## Negative-ion lipid species in left ventricle from young healthy human donors

Structurally normal donor hearts that were never transplanted supplied left ventricular tissue, which was snap-frozen at collection and kept cryopreserved. The donors were 25 years old or younger. Lipids were extracted with methyl-tert-butyl ether and analysed by reversed-phase LC-MS/MS in negative ion mode. This mode detects ethanolamine phospholipids, phosphatidylinositol, phosphatidylglycerol and cardiolipin, the phospholipid characteristic of mitochondrial inner membranes.

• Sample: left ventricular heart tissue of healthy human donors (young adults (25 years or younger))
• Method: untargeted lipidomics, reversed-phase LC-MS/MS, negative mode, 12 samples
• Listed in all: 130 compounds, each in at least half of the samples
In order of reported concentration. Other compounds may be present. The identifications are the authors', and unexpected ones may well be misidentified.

| rank | metabolite |
| --- | --- |
| 1 | PE 18:0_20:4 |
| 2 | PE 16:0_20:4 |
| 3 | PE 18:1_20:4 |
| 4 | LPE 20:4 |
| 5 | PE 18:0_22:6 |
| 6 | PE 18:0_20:3 |
| 7 | PE 18:1_18:1 |
| 8 | PE O-18:1_20:5 |
| 9 | PE O-16:1_20:4 |
| 10 | PE O-18:1_18:2 |
| 11 | PE O-18:0_22:6 |
| 12 | PE 18:0_20:1 |
| 13 | PE 20:1_20:4 |
| 14 | PE O-18:2_20:4 |
| 15 | PI 18:0_20:4 |
| 16 | PE 18:1_18:2 |
| 17 | PE 16:0_16:0 |
| 18 | PE 18:1_22:6 |
| 19 | PE 16:0_18:2 |
| 20 | PE 16:0_22:6 |
| 21 | PE O-18:1_22:5 |
| 22 | CL 18:2_18:2_18:2_18:2 |
| 23 | PE 20:0_20:4 |
| 24 | PE 17:0_20:4 |
| 25 | PE O-18:1_18:1 |
| 26 | PG 16:0_18:1 |
| 27 | PE 16:0_18:1 |
| 28 | PE 18:0_20:5 |
| 29 | PE 18:0_22:5 |
| 30 | LPE 18:0 |
| 31 | PE 20:4_21:0 |
| 32 | LPE 22:6 |
| 33 | PE 19:0_18:2 |
| 34 | PE 18:0_18:1 |
| 35 | PE 18:2_20:4 |
| 36 | LPE 22:5 |
| 37 | PE 17:0_18:1 |
| 38 | PE O-16:0_20:4 |
| 39 | PE 16:0_20:5 |
| 40 | LPE 18:2 |
| 41 | PE O-18:0_20:4 |
| 42 | PG 18:1_18:1 |
| 43 | PE 17:0_18:2 |
| 44 | PG 18:1_18:2 |
| 45 | PE O-16:1_22:6 |
| 46 | PE 18:2_21:0 |
| 47 | PE 18:2_23:1 |
| 48 | PE 18:1_22:5 |
| 49 | LPE 20:5 |
| 50 | PE 36:0 |
| 51 | PE O-20:1_20:4 |
| 52 | PE O-18:0_18:2 |
| 53 | PE 18:2_22:6 |
| 54 | PE O-20:1_16:0 |
| 55 | PE 20:4_21:1 |
| 56 | PE 18:0_22:4 |
| 57 | PE 20:0_20:3 |
| 58 | CL 20:5_18:2_18:2_18:2 |
| 59 | PE O-18:2_22:6 |
| 60 | PI 18:1_20:4 |
| 61 | PI 18:1_18:1 |
| 62 | LPE 18:1 |
| 63 | LPE 22:4 |
| 64 | PG 16:0_18:2 |
| 65 | CL 18:2_18:1_18:2_18:2 |
| 66 | LPE 16:0 |
| 67 | LPE 20:3 |
| 68 | CL 18:2_16:1_18:2_18:2 |
| 69 | PG 18:1_22:6 |
| 70 | PG 18:1_20:4 |
| 71 | PG 20:0_20:4 |
| 72 | PG 18:0_18:1 |
| 73 | PI 18:0_16:1 |
| 74 | PG 18:2_18:2 |
| 75 | PG 18:0_20:4 |
| 76 | PG 18:2_20:4 |
| 77 | PI 16:0_20:4 |
| 78 | PI 18:1_18:2 |
| 79 | PI 18:0_20:3 |
| 80 | CL 18:2_18:1_18:2_18:1 |
| 81 | PG 18:2_22:6 |
| 82 | PG 16:0_20:4 |
| 83 | PI 18:0_22:6 |
| 84 | PI 18:0_22:5 |
| 85 | CL 20:5_18:2_18:1_18:2 |
| 86 | PG 16:1_18:1 |
| 87 | PI 18:0_18:1 |
| 88 | PG 18:1_14:0 |
| 89 | PI 16:0_18:2 |
| 90 | PG 16:0_16:0 |
| 91 | PG 17:0_18:1 |
| 92 | PG 17:1_18:2 |
| 93 | CL 20:5_16:1_18:2_18:2 |
| 94 | PI 18:0_14:1 |
| 95 | PI 17:0_20:4 |
| 96 | PG 16:1_18:2 |
| 97 | PG 18:0_22:6 |
| 98 | PG 20:4_22:6 |
| 99 | LPE O-16:1 |
| 100 | PG 22:6_22:6 |
| 101 | PG 16:0_22:6 |
| 102 | PG 22:5_22:6 |
| 103 | PI 18:0_16:0 |
| 104 | LPE O-16:0 |
| 105 | CL 18:3_18:2_16:1_22:6 |
| 106 | PI 18:0_22:4 |
| 107 | PI 18:1_22:5 |
| 108 | LPE 20:2 |
| 109 | LPE O-18:0 |
| 110 | PG 16:0_14:0 |
| 111 | LPE O-18:2 |
| 112 | PG 20:0_22:6 |
| 113 | LPE 20:1 |
| 114 | LPE 18:3 |
| 115 | PI 17:0_18:2 |
| 116 | PI 19:0_20:4 |
| 117 | LPE 22:3 |
| 118 | PI 16:0_16:0 |
| 119 | PI 18:1_18:3 |
| 120 | PI 18:0_18:3 |
| 121 | PI 18:1_14:1 |
| 122 | PI 18:1_22:6 |
| 123 | LPE O-18:1 |
| 124 | LPE 14:0 |
| 125 | PI 18:0_20:2 |
| 126 | PI 16:0_22:6 |
| 127 | PG 18:3_22:6 |
| 128 | PI O-18:1_20:4 |
| 129 | PI 17:1_18:0 |
| 130 | PI 20:0_20:4 |

Phosphatidylethanolamines dominate, led by PE 18:0_20:4, and arachidonate-rich and ether-linked (plasmalogen-type) PE species are prominent, as is typical of cardiac membranes. Tetralinoleoyl cardiolipin (CL 18:2_18:2_18:2_18:2) is the leading cardiolipin, which is the characteristic mitochondrial form in heart muscle. Choline phospholipids are reported from the positive-ion run instead.